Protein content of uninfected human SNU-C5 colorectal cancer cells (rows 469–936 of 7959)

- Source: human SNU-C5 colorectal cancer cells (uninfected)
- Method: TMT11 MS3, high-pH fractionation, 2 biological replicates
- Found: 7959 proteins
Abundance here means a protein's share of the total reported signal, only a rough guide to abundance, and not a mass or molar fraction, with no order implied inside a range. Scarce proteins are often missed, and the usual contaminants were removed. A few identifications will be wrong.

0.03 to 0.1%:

| Symbol | Protein |
| --- | --- |
| ABCF1 | ATP-binding cassette sub-family F member 1 |
| ACADVL | Very long-chain specific acyl-CoA dehydrogenase, mitochondrial |
| ACAT1 | Acetyl-CoA acetyltransferase, mitochondrial |
| ACSL4 | Long-chain-fatty-acid--CoA ligase 4 |
| ACTR2 | Actin-related protein 2 |
| ACTR3 | Actin-related protein 3 |
| ADH5 | Alcohol dehydrogenase class-3 |
| ADNP | Activity-dependent neuroprotector homeobox protein |
| AFG3L2 | Mitochondrial inner membrane m-AAA protease component AFG3L2 |
| AGL | Glycogen debranching enzyme |
| AGPS | Alkyldihydroxyacetonephosphate synthase, peroxisomal |
| AHCTF1 | Protein ELYS |
| AIFM1 | Apoptosis-inducing factor 1, mitochondrial |
| AK2 | Adenylate kinase 2, mitochondrial |
| AK3 | GTP:AMP phosphotransferase AK3, mitochondrial |
| ALDH7A1 | Alpha-aminoadipic semialdehyde dehydrogenase |
| ANO1 | Anoctamin-1 |
| ANXA11 | Annexin A11 |
| ANXA6 | Annexin A6 |
| AP1G1 | AP-1 complex subunit gamma-1 |
| AP2A1 | AP-2 complex subunit alpha-1 |
| AP3B1 | AP-3 complex subunit beta-1 |
| AP3D1 | AP-3 complex subunit delta-1 |
| APEX1 | DNA repair nuclease/redox regulator APEX1 |
| ARHGAP18 | Rho GTPase-activating protein 18 |
| ARPC2 | Actin-related protein 2/3 complex subunit 2 |
| ASCC3 | Activating signal cointegrator 1 complex subunit 3 |
| ASPH | Aspartyl/asparaginyl beta-hydroxylase |
| ATP5F1C | ATP synthase F(1) complex subunit gamma, mitochondrial |
| ATXN2L | Ataxin-2-like protein |
| BAIAP2 | BAR/IMD domain-containing adapter protein 2 |
| BOP1 | Ribosome biogenesis protein BOP1 |
| BZW1 | eIF5-mimic protein 2 |
| BZW2 | eIF5-mimic protein 1 |
| C1QBP | Complement component 1 Q subcomponent-binding protein, mitochondrial |
| CACYBP | Calcyclin-binding protein |
| CALM3 | Calmodulin-3 |
| CALU | Calumenin |
| CAPN2 | Calpain-2 catalytic subunit |
| CAPRIN1 | Caprin-1 |
| CCAR1 | Cell division cycle and apoptosis regulator protein 1 |
| CD2AP | CD2-associated protein |
| CD44 | CD44 antigen |
| CDC37 | Hsp90 co-chaperone Cdc37 |
| CDC42 | Cell division control protein 42 homolog |
| CEBPZ | CCAAT/enhancer-binding protein zeta |
| CENPF | Centromere protein F |
| CEP170 | Centrosomal protein of 170 kDa |
| CGN | Cingulin |
| CHD1 | Chromodomain-helicase-DNA-binding protein 1 |
| CKAP4 | Cytoskeleton-associated protein 4 |
| CLIP1 | CAP-Gly domain-containing linker protein 1 |
| CLUH | Clustered mitochondria protein homolog |
| CNDP2 | Cytosolic non-specific dipeptidase |
| COPS4 | COP9 signalosome complex subunit 4 |
| COX4I1 | Cytochrome c oxidase subunit 4 isoform 1, mitochondrial |
| CRYBG1 | Beta/gamma crystallin domain-containing protein 1 |
| CSNK2A1 | Casein kinase II subunit alpha |
| CTNNB1 | Catenin beta-1 |
| CTPS1 | CTP synthase 1 |
| CUL1 | Cullin-1 |
| CUL3 | Cullin-3 |
| CUL4A | Cullin-4A |
| CUL4B | Cullin-4B |
| CYB5R3 | NADH-cytochrome b5 reductase 3 |
| CYCS | Cytochrome c |
| DBN1 | Drebrin |
| DCTN1 | Dynactin subunit 1 |
| DCTN2 | Dynactin subunit 2 |
| DDX18 | ATP-dependent RNA helicase DDX18 |
| DDX23 | Probable ATP-dependent RNA helicase DDX23 |
| DDX24 | ATP-dependent RNA helicase DDX24 |
| DDX39B | Spliceosome RNA helicase DDX39B |
| DDX47 | Probable ATP-dependent RNA helicase DDX47 |
| DDX6 | Probable ATP-dependent RNA helicase DDX6 |
| DEK | Protein DEK |
| DHX36 | ATP-dependent DNA/RNA helicase DHX36 |
| DIS3 | Exosome complex exonuclease RRP44 |
| DLD | Dihydrolipoyl dehydrogenase, mitochondrial |
| DNM2 | Dynamin-2 |
| DOCK7 | Dedicator of cytokinesis protein 7 |
| DOCK9 | Dedicator of cytokinesis protein 9 |
| DPP3 | Dipeptidyl peptidase 3 |
| DPYSL2 | Dihydropyrimidinase-related protein 2 |
| DSTN | Destrin |
| EHD4 | EH domain-containing protein 4 |
| EIF2S1 | Eukaryotic translation initiation factor 2 subunit 1 |
| EIF3D | Eukaryotic translation initiation factor 3 subunit D |
| EIF3E | Eukaryotic translation initiation factor 3 subunit E |
| EIF3G | Eukaryotic translation initiation factor 3 subunit G |
| EIF3J | Eukaryotic translation initiation factor 3 subunit J |
| EIF4A1 | Eukaryotic initiation factor 4A-I |
| EIF4A3 | Eukaryotic initiation factor 4A-III |
| EIF5 | Eukaryotic translation initiation factor 5 |
| EPS8L2 | Epidermal growth factor receptor kinase substrate 8-like protein 2 |
| ERC1 | ELKS/Rab6-interacting/CAST family member 1 |
| ESF1 | ESF1 homolog |
| ESYT1 | Extended synaptotagmin-1 |
| FAM50A | Protein FAM50A |
| FAM83H | Protein FAM83H |
| FHL2 | Four and a half LIM domains protein 2 |
| FUBP1 | Far upstream element-binding protein 1 |
| FUBP3 | Far upstream element-binding protein 3 |
| FUS | RNA-binding protein FUS |
| G6PD | Glucose-6-phosphate 1-dehydrogenase |
| GBF1 | Golgi-specific brefeldin A-resistance guanine nucleotide exchange factor 1 |
| GDI1 | Rab GDP dissociation inhibitor alpha |
| GFM1 | Elongation factor G, mitochondrial |
| GLG1 | Golgi apparatus protein 1 |
| GLS | Glutaminase kidney isoform, mitochondrial |
| GLUD1 | Glutamate dehydrogenase 1, mitochondrial |
| GMDS | GDP-mannose 4,6 dehydratase |
| GOT1 | Aspartate aminotransferase, cytoplasmic |
| GOT2 | Aspartate aminotransferase, mitochondrial |
| GPD2 | Glycerol-3-phosphate dehydrogenase, mitochondrial |
| GRPEL1 | GrpE protein homolog 1, mitochondrial |
| GSN | Gelsolin |
| GSR | Glutathione reductase, mitochondrial |
| GSS | Glutathione synthetase |
| GSTO1 | Glutathione S-transferase omega-1 |
| H1-2 | Histone H1.2 |
| HARS1 | Histidine--tRNA ligase, cytoplasmic |
| HDGF | Hepatoma-derived growth factor |
| HELLS | Lymphoid-specific helicase |
| HEXB | Beta-hexosaminidase subunit beta |
| HGS | Hepatocyte growth factor-regulated tyrosine kinase substrate |
| HMGCS1 | Hydroxymethylglutaryl-CoA synthase, cytoplasmic |
| HNRNPA1 | Heterogeneous nuclear ribonucleoprotein A1 |
| HNRNPC | Heterogeneous nuclear ribonucleoproteins C1/C2 |
| HNRNPDL | Heterogeneous nuclear ribonucleoprotein D-like |
| HNRNPUL1 | Heterogeneous nuclear ribonucleoprotein U-like protein 1 |
| HOOK1 | Protein Hook homolog 1 |
| IDH1 | Isocitrate dehydrogenase [NADP] cytoplasmic |
| IGF2R | Cation-independent mannose-6-phosphate receptor |
| IK | Protein Red |
| ILF2 | Interleukin enhancer-binding factor 2 |
| IPO9 | Importin-9 |
| ITGA2 | Integrin alpha-2 |
| JUP | Junction plakoglobin |
| KIF11 | Kinesin-like protein KIF11 |
| KIF2C | Kinesin-like protein KIF2C |
| LAMA3 | Laminin subunit alpha-3 |
| LARP1 | La-related protein 1 |
| LGALS1 | Galectin-1 |
| LGALS3 | Galectin-3 |
| LIMA1 | LIM domain and actin-binding protein 1 |
| LMO7 | LIM domain only protein 7 |
| LONP1 | Lon protease homolog, mitochondrial |
| LUC7L3 | Luc7-like protein 3 |
| MAPRE1 | Microtubule-associated protein RP/EB family member 1 |
| MAT2A | S-adenosylmethionine synthase isoform type-2 |
| MCM7 | DNA replication licensing factor MCM7 |
| MCMBP | Mini-chromosome maintenance complex-binding protein |
| MISP | Mitotic interactor and substrate of PLK1 |
| MOV10 | Helicase MOV-10 |
| MSH2 | DNA mismatch repair protein Msh2 |
| MTA2 | Metastasis-associated protein MTA2 |
| MTDH | Protein LYRIC |
| MYH14 | Myosin-14 |
| MYL6 | Myosin light polypeptide 6 |
| MYO18A | Unconventional myosin-XVIIIa |
| MYO1B | Unconventional myosin-Ib |
| MYO1D | Unconventional myosin-Id |
| NAA50 | N-alpha-acetyltransferase 50 |
| NAP1L4 | Nucleosome assembly protein 1-like 4 |
| NAT10 | RNA cytidine acetyltransferase |
| NCBP1 | Nuclear cap-binding protein subunit 1 |
| NDUFS1 | NADH-ubiquinone oxidoreductase 75 kDa subunit, mitochondrial |
| NEMF | Ribosome quality control complex subunit NEMF |
| NHERF1 | Na(+)/H(+) exchange regulatory cofactor NHE-RF1 |
| NOC3L | Nucleolar complex protein 3 homolog |
| NOL11 | Nucleolar protein 11 |
| NRDC | Nardilysin |
| NSDHL | Sterol-4-alpha-carboxylate 3-dehydrogenase, decarboxylating |
| NT5DC1 | 5'-nucleotidase domain-containing protein 1 |
| NUCB1 | Nucleobindin-1 |
| NUFIP2 | FMR1-interacting protein NUFIP2 |
| NUP107 | Nuclear pore complex protein Nup107 |
| NUP133 | Nuclear pore complex protein Nup133 |
| NUP153 | Nuclear pore complex protein Nup153 |
| NUP188 | Nucleoporin NUP188 |
| NUP210 | Nuclear pore membrane glycoprotein 210 |
| NUP214 | Nuclear pore complex protein Nup214 |
| NUP50 | Nuclear pore complex protein Nup50 |
| OGA | Protein O-GlcNAcase |
| OGT | UDP-N-acetylglucosamine--peptide N-acetylglucosaminyltransferase 110 kDa subunit |
| OSBP | Oxysterol-binding protein 1 |
| OXCT1 | Succinyl-CoA:3-ketoacid coenzyme A transferase 1, mitochondrial |
| PABPC4 | Polyadenylate-binding protein 4 |
| PACSIN2 | Protein kinase C and casein kinase substrate in neurons protein 2 |
| PAK2 | Serine/threonine-protein kinase PAK 2 |
| PARK7 | Parkinson disease protein 7 |
| PDAP1 | 28 kDa heat- and acid-stable phosphoprotein |
| PDIA6 | Protein disulfide-isomerase A6 |
| PDLIM1 | PDZ and LIM domain protein 1 |
| PDLIM5 | PDZ and LIM domain protein 5 |
| PDLIM7 | PDZ and LIM domain protein 7 |
| PDS5B | Sister chromatid cohesion protein PDS5 homolog B |
| PES1 | Pescadillo homolog |
| PFAS | Phosphoribosylformylglycinamidine synthase |
| PFKFB2 | 6-phosphofructo-2-kinase/fructose-2,6-bisphosphatase 2 |
| PFKM | ATP-dependent 6-phosphofructokinase, muscle type |
| PGAM1 | Phosphoglycerate mutase 1 |
| PGM2 | Phosphopentomutase |
| PHB1 | Prohibitin 1 |
| PHB2 | Prohibitin-2 |
| PITRM1 | Presequence protease, mitochondrial |
| PKP2 | Plakophilin-2 |
| PKP3 | Plakophilin-3 |
| PLAA | Phospholipase A-2-activating protein |
| PLIN3 | Perilipin-3 |
| PLS1 | Plastin-1 |
| PLS3 | Plastin-3 |
| PLXNB2 | Plexin-B2 |
| POLDIP3 | Polymerase delta-interacting protein 3 |
| POLR2B | DNA-directed RNA polymerase II subunit RPB2 |
| POP1 | Ribonucleases P/MRP protein subunit POP1 |
| POR | NADPH--cytochrome P450 reductase |
| PPA2 | Inorganic pyrophosphatase 2, mitochondrial |
| PPID | Peptidyl-prolyl cis-trans isomerase D |
| PPM1G | Protein phosphatase 1G |
| PPP1R12A | Protein phosphatase 1 regulatory subunit 12A |
| PPP2R1A | Serine/threonine-protein phosphatase 2A 65 kDa regulatory subunit A alpha isoform |
| PRDX2 | Peroxiredoxin-2 |
| PRDX5 | Peroxiredoxin-5, mitochondrial |
| PRDX6 | Peroxiredoxin-6 |
| PRMT1 | Protein arginine N-methyltransferase 1 |
| PRPF3 | U4/U6 small nuclear ribonucleoprotein Prp3 |
| PRPF40A | Pre-mRNA-processing factor 40 homolog A |
| PRRC2A | Protein PRRC2A |
| PSMA1 | Proteasome subunit alpha type-1 |
| PSMA3 | Proteasome subunit alpha type-3 |
| PSMA7 | Proteasome subunit alpha type-7 |
| PSMC5 | 26S proteasome regulatory subunit 8 |
| PSMD11 | 26S proteasome non-ATPase regulatory subunit 11 |
| PSMD12 | 26S proteasome non-ATPase regulatory subunit 12 |
| PSMD13 | 26S proteasome non-ATPase regulatory subunit 13 |
| PSMD4 | 26S proteasome non-ATPase regulatory subunit 4 |
| PSMD6 | 26S proteasome non-ATPase regulatory subunit 6 |
| PSME3 | Proteasome activator complex subunit 3 |
| PSPC1 | Paraspeckle component 1 |
| PTPN11 | Tyrosine-protein phosphatase non-receptor type 11 |
| PUF60 | Poly(U)-binding-splicing factor PUF60 |
| PUM3 | Pumilio homolog 3 |
| PUS7 | Pseudouridylate synthase 7 homolog |
| PXN | Paxillin |
| PYGL | Glycogen phosphorylase, liver form |
| RAE1 | mRNA export factor RAE1 |
| RALY | RNA-binding protein Raly |
| RANBP1 | Ran-specific GTPase-activating protein |
| RBM12 | RNA-binding protein 12 |
| RBM25 | RNA-binding protein 25 |
| RCC1 | Regulator of chromosome condensation |
| RIF1 | Telomere-associated protein RIF1 |
| RNH1 | Ribonuclease inhibitor |
| RNMT | mRNA cap guanine-N(7) methyltransferase |
| ROCK1 | Rho-associated protein kinase 1 |
| RPAP3 | RNA polymerase II-associated protein 3 |
| RPL10 | Large ribosomal subunit protein uL16 |
| RPL11 | Large ribosomal subunit protein uL5 |
| RPL13 | Large ribosomal subunit protein eL13 |
| RPL18 | Large ribosomal subunit protein eL18 |
| RPL23 | Large ribosomal subunit protein uL14 |
| RPL24 | Large ribosomal subunit protein eL24 |
| RPL27A | Large ribosomal subunit protein uL15 |
| RPL28 | Large ribosomal subunit protein eL28 |
| RPL29 | Large ribosomal subunit protein eL29 |
| RPL38 | Large ribosomal subunit protein eL38 |
| RPL8 | Large ribosomal subunit protein uL2 |
| RPL9 | Large ribosomal subunit protein uL6 |
| RPLP2 | Large ribosomal subunit protein P2 |
| RPS11 | Small ribosomal subunit protein uS17 |
| RPS6 | Small ribosomal subunit protein eS6 |
| RPS7 | Small ribosomal subunit protein eS7 |
| RPS8 | Small ribosomal subunit protein eS8 |
| RPS9 | Small ribosomal subunit protein uS4 |
| RRM2 | Ribonucleoside-diphosphate reductase subunit M2 |
| RRP12 | RRP12-like protein |
| RTF1 | RNA polymerase-associated protein RTF1 homolog |
| SAE1 | SUMO-activating enzyme subunit 1 |
| SAFB | Scaffold attachment factor B1 |
| SAMHD1 | Deoxynucleoside triphosphate triphosphohydrolase SAMHD1 |
| SART1 | U4/U6.U5 tri-snRNP-associated protein 1 |
| SART3 | Spliceosome associated factor 3, U4/U6 recycling protein |
| SCP2 | Sterol carrier protein 2 |
| SDHA | Succinate dehydrogenase [ubiquinone] flavoprotein subunit, mitochondrial |
| SEC16A | Protein transport protein Sec16A |
| SEC24C | Protein transport protein Sec24C |
| SEPTIN2 | Septin-2 |
| SERPINB1 | Leukocyte elastase inhibitor |
| SERPINH1 | Serpin H1 |
| SET | Protein SET |
| SFN | 14-3-3 protein sigma |
| SH3GL1 | Endophilin-A2 |
| SHMT2 | Serine hydroxymethyltransferase, mitochondrial |
| SLC25A3 | Solute carrier family 25 member 3 |
| SNRPD2 | Small nuclear ribonucleoprotein Sm D2 |
| SNW1 | SNW domain-containing protein 1 |
| SOD1 | Superoxide dismutase [Cu-Zn] |
| SPTBN2 | Spectrin beta chain, non-erythrocytic 2 |
| SRP9 | Signal recognition particle 9 kDa protein |
| SRSF3 | Serine/arginine-rich splicing factor 3 |
| STAU1 | Double-stranded RNA-binding protein Staufen homolog 1 |
| SUCLG2 | Succinate--CoA ligase [GDP-forming] subunit beta, mitochondrial |
| SUGT1 | Protein SGT1 homolog |
| SUN1 | SUN domain-containing protein 1 |
| SUPT5H | Transcription elongation factor SPT5 |
| SUPT6H | Transcription elongation factor SPT6 |
| TBCA | Tubulin-specific chaperone A |
| TBL3 | Transducin beta-like protein 3 |
| TCERG1 | Transcription elongation regulator 1 |
| TFAM | Transcription factor A, mitochondrial |
| TFIP11 | Tuftelin-interacting protein 11 |
| THRAP3 | Thyroid hormone receptor-associated protein 3 |
| TIMM44 | Mitochondrial import inner membrane translocase subunit TIM44 |
| TMOD3 | Tropomodulin-3 |
| TMPO | Lamina-associated polypeptide 2, isoform alpha |
| TNPO1 | Transportin-1 |
| TNS4 | Tensin-4 |
| TOMM34 | Mitochondrial import receptor subunit TOM34 |
| TOMM70 | Mitochondrial import receptor subunit TOM70 |
| TOP2B | DNA topoisomerase 2-beta |
| TPD52L2 | Tumor protein D54 |
| TRIM25 | E3 ubiquitin/ISG15 ligase TRIM25 |
| TRIM29 | Tripartite motif-containing protein 29 |
| TRIP11 | Thyroid receptor-interacting protein 11 |
| TRIP12 | E3 ubiquitin-protein ligase TRIP12 |
| TRMT10C | tRNA methyltransferase 10 homolog C |
| TRRAP | Transformation/transcription domain-associated protein |
| TSG101 | Tumor susceptibility gene 101 protein |
| TTLL12 | Tubulin--tyrosine ligase-like protein 12 |
| TUBB | Tubulin beta chain |
| TXLNA | Alpha-taxilin |
| TXNDC5 | Thioredoxin domain-containing protein 5 |
| TXNL1 | Thioredoxin-like protein 1 |
| TXNRD1 | Thioredoxin reductase 1, cytoplasmic |
| UACA | Uveal autoantigen with coiled-coil domains and ankyrin repeats |
| UBA2 | SUMO-activating enzyme subunit 2 |
| UBAP2L | Ubiquitin-associated protein 2-like |
| UBE2M | NEDD8-conjugating enzyme Ubc12 |
| UFL1 | E3 UFM1-protein ligase 1 |
| UGDH | UDP-glucose 6-dehydrogenase |
| UNC13D | Protein unc-13 homolog D |
| UQCRC2 | Cytochrome b-c1 complex subunit 2, mitochondrial |
| USP14 | Ubiquitin carboxyl-terminal hydrolase 14 |
| USP5 | Ubiquitin carboxyl-terminal hydrolase 5 |
| USP9X | Ubiquitin carboxyl-terminal hydrolase 9X |
| UTP4 | U3 small nucleolar RNA-associated protein 4 homolog |
| UTRN | Utrophin |
| VBP1 | Prefoldin subunit 3 |
| VDAC2 | Non-selective voltage-gated ion channel VDAC2 |
| VPS35 | Vacuolar protein sorting-associated protein 35 |
| WBP11 | WW domain-binding protein 11 |
| WDHD1 | WD repeat and HMG-box DNA-binding protein 1 |
| XPO5 | Exportin-5 |
| XPO7 | Exportin-7 |
| YLPM1 | YLP motif-containing protein 1 |
| ZC3H14 | Zinc finger CCCH domain-containing protein 14 |
| ZC3H15 | Zinc finger CCCH domain-containing protein 15 |
| ZNF185 | Zinc finger protein 185 |
| ZNF638 | Zinc finger protein 638 |

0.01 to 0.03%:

| Gene | Protein name |
| --- | --- |
| ACO1 | Cytoplasmic aconitate hydratase |
| ACOT7 | Cytosolic acyl coenzyme A thioester hydrolase |
| AIP | AH receptor-interacting protein |
| AKR1A1 | Aldo-keto reductase family 1 member A1 |
| ALDH9A1 | 4-trimethylaminobutyraldehyde dehydrogenase |
| AP2B1 | AP-2 complex subunit beta |
| ARFGAP3 | ADP-ribosylation factor GTPase-activating protein 3 |
| ARHGEF1 | Rho guanine nucleotide exchange factor 1 |
| ATAD2 | ATPase family AAA domain-containing protein 2 |
| ATL3 | Atlastin-3 |
| ATP6V1C1 | V-type proton ATPase subunit C 1 |
| BMS1 | Ribosome biogenesis protein BMS1 homolog |
| BUB3 | Mitotic checkpoint protein BUB3 |
| CBX3 | Chromobox protein homolog 3 |
| CDC5L | Cell division cycle 5-like protein |
| CHERP | Calcium homeostasis endoplasmic reticulum protein |
| CKMT1A | Creatine kinase U-type, mitochondrial |
| CLINT1 | Clathrin interactor 1 |
| CPOX | Oxygen-dependent coproporphyrinogen-III oxidase, mitochondrial |
| CRKL | Crk-like protein |
| DDX10 | Probable ATP-dependent RNA helicase DDX10 |
| DHX29 | ATP-dependent RNA helicase DHX29 |
| DLAT | Dihydrolipoyllysine-residue acetyltransferase component of pyruvate dehydrogenase complex, mitochondrial |
| DNAJB11 | DnaJ homolog subfamily B member 11 |
| DNAJC13 | DnaJ homolog subfamily C member 13 |
| DNAJC7 | DnaJ homolog subfamily C member 7 |
| DRG1 | Developmentally-regulated GTP-binding protein 1 |
| DSG2 | Desmoglein-2 |
| DTYMK | Thymidylate kinase |
| EDF1 | Endothelial differentiation-related factor 1 |
| EIF3H | Eukaryotic translation initiation factor 3 subunit H |
| EIF3M | Eukaryotic translation initiation factor 3 subunit M |
| ELAC2 | Zinc phosphodiesterase ELAC protein 2 |
| EPPK1 | Epiplakin |
| EPS15L1 | Epidermal growth factor receptor substrate 15-like 1 |
| ERP29 | Endoplasmic reticulum resident protein 29 |
| FEN1 | Flap endonuclease 1 |
| FERMT1 | Fermitin family homolog 1 |
| GNL2 | Nucleolar GTP-binding protein 2 |
| GOLGA3 | Golgin subfamily A member 3 |
| HMGB3 | High mobility group protein B3 |
| HNRNPA0 | Heterogeneous nuclear ribonucleoprotein A0 |
| HNRNPA3 | Heterogeneous nuclear ribonucleoprotein A3 |
| HNRNPAB | Heterogeneous nuclear ribonucleoprotein A/B |
| HNRNPH1 | Heterogeneous nuclear ribonucleoprotein H |
| KIF4A | Chromosome-associated kinesin KIF4A |
| LRRC47 | Leucine-rich repeat-containing protein 47 |
| MLEC | Malectin |
| MPRIP | Myosin phosphatase Rho-interacting protein |
| NAA10 | N-alpha-acetyltransferase 10 |
| NCAPG | Condensin complex subunit 3 |
| NCAPH | Condensin complex subunit 2 |
| NEK9 | Serine/threonine-protein kinase Nek9 |
| NIT2 | Omega-amidase NIT2 |
| NLN | Neurolysin, mitochondrial |
| NMD3 | 60S ribosomal export protein NMD3 |
| OSBPL3 | Oxysterol-binding protein-related protein 3 |
| OSBPL8 | Oxysterol-binding protein-related protein 8 |
| PAPSS1 | Bifunctional 3'-phosphoadenosine 5'-phosphosulfate synthase 1 |
| PEBP1 | Phosphatidylethanolamine-binding protein 1 |
| PFDN2 | Prefoldin subunit 2 |
| PFDN5 | Prefoldin subunit 5 |
| PHIP | PH-interacting protein |
| PNP | Purine nucleoside phosphorylase |
| POLA1 | DNA polymerase alpha catalytic subunit |
| PPP6R3 | Serine/threonine-protein phosphatase 6 regulatory subunit 3 |
| PRPF4 | U4/U6 small nuclear ribonucleoprotein Prp4 |
| PTBP1 | Polypyrimidine tract-binding protein 1 |
| RAB10 | Ras-related protein Rab-10 |
| RAD23B | UV excision repair protein RAD23 homolog B |
| RPL14 | Large ribosomal subunit protein eL14 |
| RPL15 | Large ribosomal subunit protein eL15 |
| RPL27 | Large ribosomal subunit protein eL27 |
| RPL30 | Large ribosomal subunit protein eL30 |
| RPL32 | Large ribosomal subunit protein eL32 |
| RPL34 | Large ribosomal subunit protein eL34 |
| RPL35A | Large ribosomal subunit protein eL33 |
| RPS15A | Small ribosomal subunit protein uS8 |
| RPS5 | Small ribosomal subunit protein uS7 |
| RPS6KA3 | Ribosomal protein S6 kinase alpha-3 |
| SEC23B | Protein transport protein Sec23B |
| SEC23IP | SEC23-interacting protein |
| SLC12A2 | Solute carrier family 12 member 2 |
| SLC7A5 | Large neutral amino acids transporter small subunit 1 |
| SMARCC1 | SWI/SNF complex subunit SMARCC1 |
| SNRNP70 | U1 small nuclear ribonucleoprotein 70 kDa |
| SNX1 | Sorting nexin-1 |
| SNX6 | Sorting nexin-6 |
| SPAG9 | C-Jun-amino-terminal kinase-interacting protein 4 |
| SPATS2L | SPATS2-like protein |
| SUB1 | Activated RNA polymerase II transcriptional coactivator p15 |
| SUCLA2 | Succinate--CoA ligase [ADP-forming] subunit beta, mitochondrial |
| SYMPK | Symplekin |
| TCEA1 | Transcription elongation factor A protein 1 |
| THOC2 | THO complex subunit 2 |
| TOR1AIP1 | Torsin-1A-interacting protein 1 |
| U2SURP | U2 snRNP-associated SURP motif-containing protein |
| UQCRC1 | Cytochrome b-c1 complex subunit 1, mitochondrial |
| USP24 | Ubiquitin carboxyl-terminal hydrolase 24 |
| VAPB | Vesicle-associated membrane protein-associated protein B/C |
| VAT1 | Synaptic vesicle membrane protein VAT-1 homolog |
| WDR43 | WD repeat-containing protein 43 |
| WNK1 | Serine/threonine-protein kinase WNK1 |
| XPNPEP1 | Xaa-Pro aminopeptidase 1 |
| YWHAH | 14-3-3 protein eta |
| ZNF622 | Cytoplasmic 60S subunit biogenesis factor ZNF622 |
| ZYX | Zyxin |